Felis catus NUDT21 Cleavage and polyadenylation specificity factor subunit 5 [M3WA00]

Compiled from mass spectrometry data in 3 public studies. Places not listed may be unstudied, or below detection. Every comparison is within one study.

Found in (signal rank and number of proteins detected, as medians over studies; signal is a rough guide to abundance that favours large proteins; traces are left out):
connective tissue  no. 760 of 1800 (1 study)
brain  no. 800 of 1300 (1 study)
oocytes  no. 1300 of 3200 (1 study)